Title: Sus scrofa ALAD (Delta-aminolevulinic acid dehydratase)

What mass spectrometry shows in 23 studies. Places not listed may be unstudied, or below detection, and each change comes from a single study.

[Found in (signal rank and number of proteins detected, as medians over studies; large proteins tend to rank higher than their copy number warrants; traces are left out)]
* liver [#310 of 3700 (2 studies, 190 to 420)]
* kidney [#580 of 3300 (1 study)]
* lung [#770 of 2800 (2 studies, 430 to 1100)]
* heart left ventricle [#950 of 2400 (2 studies, 730 to 1200)]
* lung [#1300 of 4200 (2 studies)]
* pancreatic ductal organoids [#2000 of 8300 (1 study)]
* cecum [#1300 of 3500 (1 study)]
* caudate nucleus [#1600 of 5100 (1 study)]
* skeletal muscle [#1300 of 3000 (1 study)]
* pancreas [#1900 of 6500 (2 studies, 1600 to 2200)]
* fermented sausage (Sus scrofa with Lactococcus lactis) [#1000 of 1900 (1 study)]
* duodenum [#1500 of 3500 (1 study)]
* longissimus dorsi muscle [#1700 of 5100 (1 study)]
* lung lower lobe [#1500 of 3200 (1 study)]
* lung upper lobe [#1400 of 2900 (1 study)]
* cerebral cortex [#1800 of 4600 (1 study)]
* endometrium [#2000 of 5100 (1 study)]
* airway leukocytes [#1400 of 2400 (1 study)]
* breast [#1400 of 2200 (1 study)]
* ileum [#2000 of 3300 (1 study)]
* stomach pylorus [#2100 of 3000 (1 study)]
* anterior pituitary cells [#3400 of 6400 (1 study)]

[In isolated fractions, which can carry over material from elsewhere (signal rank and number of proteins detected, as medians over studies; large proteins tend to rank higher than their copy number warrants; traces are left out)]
* liver, cytosol [#210 of 1300 (1 study)]
* liver, microsomes [#410 of 1600 (1 study)]
* liver, microsomes [#490 of 1800 (1 study)]

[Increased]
* longissimus dorsi muscle of large-body Lijiang pigs; 6 months vs 0 months old, large-body Lijiang pigs: 1.5-fold (n=3)
* longissimus dorsi muscle of small-body Lijiang pigs; 6 months vs 0 months old, small-body Lijiang pigs: 2-fold (n=3)